Drosophila melanogaster Probable cytochrome P450 6a13 (Cyp6a13)

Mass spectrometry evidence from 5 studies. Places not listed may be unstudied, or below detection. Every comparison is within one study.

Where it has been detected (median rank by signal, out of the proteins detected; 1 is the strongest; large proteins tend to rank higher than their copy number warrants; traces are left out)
* head — #2600 of 5100 (2 studies)
* prepupa — #3100 of 6900 (1 study)

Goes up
* +2 h RPF vs 0 h RPF, in midguts of w1118 Drosophila melanogaster animals: 1.6-fold (n=4)

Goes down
* POLγ exonuclease-deficient mtDNA mutator vs tamas wild-type control, in fat body of third instar Drosophila melanogaster larvae: 5.2-fold (n=4)
* POLγ exonuclease-deficient mtDNA mutator vs tamas wild-type control, in whole third instar Drosophila melanogaster larvae: 1.8-fold (n=4)